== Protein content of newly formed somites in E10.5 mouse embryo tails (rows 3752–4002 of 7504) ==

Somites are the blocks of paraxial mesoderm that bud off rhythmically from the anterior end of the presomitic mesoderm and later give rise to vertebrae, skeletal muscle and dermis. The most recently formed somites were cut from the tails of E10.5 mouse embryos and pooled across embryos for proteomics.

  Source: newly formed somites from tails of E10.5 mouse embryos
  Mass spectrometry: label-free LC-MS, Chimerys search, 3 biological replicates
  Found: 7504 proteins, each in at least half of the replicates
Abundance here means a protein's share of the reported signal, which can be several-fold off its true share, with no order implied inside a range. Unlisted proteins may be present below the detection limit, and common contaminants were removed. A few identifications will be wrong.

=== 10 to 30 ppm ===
0610010K14Rik (RIKEN cDNA 0610010K14 gene); Aar2 (Protein AAR2 homolog); Abcg2 (ATP-binding cassette sub-family G member 2); Abitram (Protein Abitram); Acbd6 (Acyl-Coenzyme A binding domain containing 6); Adam17 (A disintegrin and metallopeptidase domain 17); Adgra3 (Adhesion G protein-coupled receptor A3); Alkbh6 (Probable RNA/DNA demethylase ALKBH6); Alpl (Alkaline phosphatase); Ankrd13a (Ankyrin repeat domain-containing protein 13A).
Anxa4 (Annexin A4); Ap4e1 (AP-4 complex subunit epsilon-1); Armt1 (Damage-control phosphatase ARMT1); Arpc5 (Actin-related protein 2/3 complex subunit 5); Arpin (Arpin); Asrgl1 (Isoaspartyl peptidase/L-asparaginase); Atg2b (Autophagy-related protein 2 homolog B); Atl3 (Atlastin-3); Atp1b1 (Sodium/potassium-transporting ATPase subunit beta-1); Atp6v1d (V-type proton ATPase subunit D).
Atp6v1g1 (V-type proton ATPase subunit G 1); Baz2a (Bromodomain adjacent to zinc finger domain protein 2A); Bcas3 (BCAS3 microtubule associated cell migration factor); Bnip1 (Vesicle transport protein SEC20); Bola1 (BolA-like protein 1); Ccna2 (Cyclin-A2); Ccnd1 (G1/S-specific cyclin-D1); Cd151 (CD151 antigen); Cd34 (Hematopoietic progenitor cell antigen CD34); Cdc20 (Cell division cycle protein 20 homolog).
Cdca5 (Sororin); Cecr2 (Chromatin remodeling regulator CECR2); Cenph (Centromere protein H); Cetn3 (Centrin-3); Cfap36 (Cilia- and flagella-associated protein 36); Cgn (Cingulin); Chuk (Inhibitor of nuclear factor kappa-B kinase subunit alpha); Ciao2b (Cytosolic iron-sulfur assembly component 2B); Cirbp (Cold-inducible RNA-binding protein); Ciz1 (CDKN1A interacting zinc finger protein 1).
Clspn (Claspin); Coa7 (Cytochrome c oxidase assembly factor 7); Cog2 (Conserved oligomeric Golgi complex subunit 2); Col15a1 (Collagen alpha-1(XV) chain); Commd5 (COMM domain-containing protein 5); Coro1a (Coronin); Csnk1g3 (Casein kinase I isoform gamma-3); Ctdspl2 (CTD small phosphatase-like protein 2); Ctsl (Procathepsin L); Dctd (Deoxycytidylate deaminase).
Dctn6 (Dynactin subunit 6); Ddx31 (ATP-dependent DNA helicase DDX31); Ddx49 (Probable ATP-dependent RNA helicase DDX49); Derpc (Decreased expression in renal and prostate cancer protein); Dhcr7 (7-dehydrocholesterol reductase); Dhrs7b (Dehydrogenase/reductase SDR family member 7B); Dhx33 (ATP-dependent RNA helicase DHX33); Diablo (Diablo IAP-binding mitochondrial protein); Dipk1b (Divergent protein kinase domain 1B); Dnajc24 (DnaJ homolog subfamily C member 24).
Dnm3 (Dynamin-3); Drosha (Ribonuclease 3); Dync2li1 (Cytoplasmic dynein 2 light intermediate chain 1); Dzip3 (E3 ubiquitin-protein ligase DZIP3); E2f4 (Transcription factor E2F4); Ecsit (Evolutionarily conserved-signaling intermediate in Toll pathway, mitochondrial); Ect2 (Protein ECT2); Engase (Cytosolic endo-beta-N-acetylglucosaminidase); Epha2 (Ephrin type-A receptor 2); Ethe1 (Persulfide dioxygenase ETHE1, mitochondrial).
Etv6 (Transcription factor ETV6); Exoc2 (Exocyst complex component 2); Exoc3 (Exocyst complex component 3); Exoc8 (Exocyst complex component 8); Extl2 (Putative uncharacterized protein); Fastkd5 (FAST kinase domain-containing protein 5, mitochondrial); Fdxr (NADPH:adrenodoxin oxidoreductase, mitochondrial); Fignl2 (Fidgetin-like protein 2); Firrm (FIGNL1-interacting regulator of recombination and mitosis); Fkbp15 (FK506-binding protein 15).
Flot1 (Flotillin-1); Flot2 (Flotillin-2); Fnbp1 (Formin-binding protein 1); Frzb (Secreted frizzled-related protein 3); Fzd2 (Frizzled-2); Gatd1 (Glutamine amidotransferase-like class 1 domain-containing protein 1); Gbe1 (1,4-alpha-glucan-branching enzyme); Gclm (Glutamate--cysteine ligase regulatory subunit); Gemin6 (Gem-associated protein 6); Gga1 (ADP-ribosylation factor-binding protein GGA1).
Ggps1 (Putative uncharacterized protein); Gid8 (Glucose-induced degradation protein 8 homolog); Gins2 (DNA replication complex GINS protein PSF2); Git2 (ARF GTPase-activating protein GIT2); Glipr2 (Golgi-associated plant pathogenesis-related protein 1); Golm1 (Putative uncharacterized protein); Gpam (MKIAA1560 protein); Gpatch4 (G patch domain-containing protein 4); Gpx8 (Probable glutathione peroxidase 8); Gys1 (Glycogen [starch] synthase, muscle).
Hemgn (Hemogen); Hoxd12 (Homeobox protein Hox-D12); Hs2st1 (Heparan sulfate 2-O-sulfotransferase 1); Hspa12b (Heat shock 70 kDa protein 12B); Ift140 (Intraflagellar transport protein 140 homolog); Irgq (Immunity-related GTPase family Q protein); Isg20l2 (Interferon-stimulated 20 kDa exonuclease-like 2); Jade3 (Protein Jade-3); Jam3 (Junctional adhesion molecule C); Kbtbd2 (MKIAA1489 protein).
Kctd1 (BTB/POZ domain-containing protein KCTD1); Kctd10 (BTB/POZ domain-containing adapter for CUL3-mediated RhoA degradation protein 3); Kif18a (Kinesin-like protein KIF18A); Kif7 (Kinesin-like protein KIF7); Kng1 (Kininogen-1); Lamtor1 (Ragulator complex protein LAMTOR1); Lamtor2 (Ragulator complex protein LAMTOR2); Limd1 (LIM domain-containing protein 1); Lin28b (Protein lin-28 homolog B); Lrp2 (Low-density lipoprotein receptor-related protein 2).
Lrp4 (Low-density lipoprotein receptor-related protein 4); Man2c1 (Alpha-mannosidase); Mapk7 (Mitogen-activated protein kinase 7); Maz (Myc-associated zinc finger protein); Meaf6 (Chromatin modification-related protein MEAF6); Med27 (Mediator of RNA polymerase II transcription subunit 27); Mib2 (E3 ubiquitin-protein ligase MIB2); Mlf2 (Putative uncharacterized protein); Mocs3 (Adenylyltransferase and sulfurtransferase MOCS3); Mogat2 (2-acylglycerol O-acyltransferase 2).
Mphosph8 (M-phase phosphoprotein 8); Mpp1 (Membrane protein, palmitoylated); Mpp2 (MAGUK p55 subfamily member 2); Mrpl40 (Large ribosomal subunit protein mL40); Mrpl49 (Large ribosomal subunit protein mL49); Mrps11 (28S ribosomal protein S11, mitochondrial); Mrps12 (Small ribosomal subunit protein uS12m); Mrps15 (Small ribosomal subunit protein uS15m); Mrps17 (Small ribosomal subunit protein uS17m); Mrps21 (MCG16762, isoform CRA_a).
Mrps33 (Small ribosomal subunit protein mS33); Mrps6 (Small ribosomal subunit protein bS6m); Mrrf (Ribosome-recycling factor, mitochondrial); Msmo1 (Methylsterol monooxygenase 1); Mt2 (Metallothionein-2); Mta3 (Metastasis-associated protein MTA3); Mvb12b (Multivesicular body subunit 12B); Mxra7 (Matrix-remodeling-associated protein 7); Naa16 (N-alpha-acetyltransferase 16, NatA auxiliary subunit); Naa20 (N-acetyltransferase 5 (ARD1 homolog, S. cerevisiae), isoform CRA_a).
Nck2 (Cytoplasmic protein NCK2); Necap1 (MFLJ00061 protein); Nipsnap1 (Protein NipSnap homolog 1); Nme4 (Nucleoside diphosphate kinase); Notch2 (Neurogenic locus notch homolog protein 2); Nudt4 (Diphosphoinositol polyphosphate phosphohydrolase 2); Nusap1 (Nucleolar and spindle-associated protein 1); Osbpl1a (Oxysterol-binding protein-related protein 1); P4ha2 (Procollagen-proline, 2-oxoglutarate 4-dioxygenase (Proline 4-hydroxylase), alpha II polypeptide, isoform CRA_f); Pan2 (PAN2-PAN3 deadenylation complex catalytic subunit Pan2).
Patl1 (Protein PAT1 homolog 1); Pcdh8 (Protocadherin-8); Pdk1 (Pdk1 protein); Pdp2 (MKIAA1348 protein); Pdxk (Pyridoxal kinase); Pdzrn3 (E3 ubiquitin-protein ligase PDZRN3); Pecam1 (Putative uncharacterized protein); Phf10 (PHD finger protein 10); Pi4ka (Uncharacterized protein); Pi4kb (Phosphatidylinositol 4-kinase beta).
Pls1 (Plastin-1); Plscr1 (Phospholipid scramblase 1); Pole3 (DNA polymerase epsilon subunit 3); Ppp1r11 (Protein phosphatase 1 regulatory subunit 11); Ppp1r21 (Protein phosphatase 1 regulatory subunit 21); Ppp3r1 (Calcineurin subunit B type 1); Prkacb (cAMP-dependent protein kinase catalytic subunit beta); Prkag2 (Protein kinase, AMP-activated, gamma 2 non-catalytic subunit, isoform CRA_c); Prl8a2 (Decidual PRL-related protein); Prmt7 (Protein arginine N-methyltransferase 7).
Prorsd1 (Prolyl-tRNA synthetase associated domain-containing protein 1); Ptcd2 (Pentatricopeptide repeat-containing protein 2, mitochondrial); Ptprk (Receptor-type tyrosine-protein phosphatase kappa); Pwwp3a (PWWP domain-containing DNA repair factor 3A); Q80X32 (UPF0461 protein C5orf24 homolog); Q91V76 (Ester hydrolase C11orf54 homolog); Q922M7 (Ashwin); Rab23 (Putative uncharacterized protein); Rasip1 (Ras interacting protein 1); Repin1 (Replication initiator 1).
Rev1 (DNA repair protein REV1); Rexo2 (Putative uncharacterized protein); Rfx1 (MHC class II regulatory factor RFX1); Rictor (Rapamycin-insensitive companion of mTOR); Rmdn1 (Regulator of microtubule dynamics protein 1); Rnf25 (E3 ubiquitin-protein ligase RNF25); Rxrb (Retinoid X receptor beta); Sbf1 (Myotubularin-related protein 5); Sdf2l1 (Stromal cell-derived factor 2-like protein 1); Sdf4 (45 kDa calcium-binding protein).
Sec24d (Sec24 related gene family, member D (S. cerevisiae)); Septin5 (Septin-5); Sh3kbp1 (SH3 domain-containing kinase-binding protein 1); Sirt2 (NAD-dependent protein deacetylase sirtuin-2); Slc35b2 (Putative uncharacterized protein); Slc7a5 (Putative uncharacterized protein); Smg8 (Nonsense-mediated mRNA decay factor SMG8); Snf8 (Vacuolar-sorting protein SNF8); Snx17 (Sorting nexin-17); Snx4 (Sorting nexin-4).
Sparc (SPARC); Sptb (Spectrin beta chain); Srek1 (Splicing regulatory glutamine/lysine-rich protein 1); Ss18 (Protein SSXT); Stab1 (Stabilin-1); Stat1 (Signal transducer and activator of transcription); Stk38l (Serine/threonine-protein kinase 38-like); Synj2bp (Synaptojanin-2-binding protein); Tango6 (Transport and Golgi organization protein 6 homolog); Tasor (Protein TASOR).
Tbk1 (TANK-binding kinase 1); Terf2 (Telomeric repeat-binding factor 2); Terf2ip (Telomeric repeat-binding factor 2-interacting protein 1); Tmco1 (Calcium load-activated calcium channel); Tmem132c (Transmembrane protein 132C); Tmem165 (Putative divalent cation/proton antiporter TMEM165); Tmem209 (Transmembrane protein 209); Tmf1 (TATA element modulatory factor); Tpbg (Trophoblast glycoprotein); Tprkb (EKC/KEOPS complex subunit Tprkb).
Trappc6b (Trafficking protein particle complex subunit 6B); Trim25 (Putative uncharacterized protein); Trmt10c (tRNA methyltransferase 10 homolog C); Trmt61a (tRNA (adenine(58)-N(1))-methyltransferase catalytic subunit TRMT61A); Tsen15 (tRNA-splicing endonuclease subunit SEN15); Tssc4 (U5 small nuclear ribonucleoprotein TSSC4); Ttc1 (Tetratricopeptide repeat protein 1); Uevld (Ubiquitin-conjugating enzyme E2 variant 3); Uggt2 (UDP-glucose glycoprotein glucosyltransferase 2); Uhrf2 (E3 ubiquitin-protein ligase UHRF2).
Unc119b (Protein unc-119 homolog B); Vps4a (Putative uncharacterized protein); Vwa2 (von Willebrand factor A domain-containing protein 2); Wasf1 (Actin-binding protein WASF1); Wdr45b (WD repeat domain phosphoinositide-interacting protein 3); Wdr73 (Integrator complex assembly factor WDR73); Xpnpep3 (Xaa-Pro aminopeptidase 3); Yes1 (Tyrosine-protein kinase Yes); Zfp148 (Zinc finger protein 148); Zfp871 (MKIAA3006 protein).
Znf219 (Zinc finger protein 219).